# DNA (cytosine-5-)-methyltransferase (DNMT3A) in Gallus gallus

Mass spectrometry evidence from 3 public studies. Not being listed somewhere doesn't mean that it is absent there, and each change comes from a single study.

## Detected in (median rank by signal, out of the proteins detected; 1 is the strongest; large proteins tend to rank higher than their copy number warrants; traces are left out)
chondrogenic micromass culture — rank 930 of 5900 (1 study)
midbrain — rank 1000 of 5800 (1 study)
brain — rank 2100 of 6300 (1 study)

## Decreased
day 15 vs day 1 of chondrogenic culture — chondrogenic micromass cultures from chicken embryonic limb bud chondroprogenitor cells — 6.1× (n=3)
day 6 vs day 1 of chondrogenic culture — chondrogenic micromass cultures from chicken embryonic limb bud chondroprogenitor cells — 1.5× (n=3)